## Bos taurus PDCD11 (Protein RRP5 homolog)

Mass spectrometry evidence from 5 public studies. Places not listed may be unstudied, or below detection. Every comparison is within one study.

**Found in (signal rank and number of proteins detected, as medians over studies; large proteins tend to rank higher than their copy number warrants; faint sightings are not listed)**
- granulosa cells; no. 520 of 4100 (1 study)
- myoblasts; no. 1600 of 4800 (1 study)
- peripheral blood lymphocytes; no. 1100 of 1900 (1 study)
- MDBK cells; no. 1500 of 3100 (1 study)
- MDBK cells (Bos taurus with Caprine alphaherpesvirus 1); no. 1500 of 3100 (1 study)
- blastocyst; no. 1300 of 2000 (1 study)

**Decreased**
- conventional differentiation medium vs undifferentiated myoblasts in myoblast medium [primary bovine myoblast lines derived from skeletal muscle and expanded in culture]: 2x (n=2)